# anp32e (Acidic nuclear phosphoprotein 32 family member E) in Xenopus tropicalis

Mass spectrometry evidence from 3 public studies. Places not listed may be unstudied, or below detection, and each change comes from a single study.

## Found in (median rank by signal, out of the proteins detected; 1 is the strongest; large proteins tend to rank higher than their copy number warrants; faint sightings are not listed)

• stratum corneum; #28 of 290 (1 study)
• embryo; #300 of 1900 (1 study)
• back skin; #500 of 2100 (1 study)
• toe tip; #550 of 2300 (1 study)
• toe tip with claw; #750 of 2100 (1 study)

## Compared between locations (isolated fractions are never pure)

• clawed inner toe tips vs back skin, in Xenopus tropicalis: 2x lower (n=3)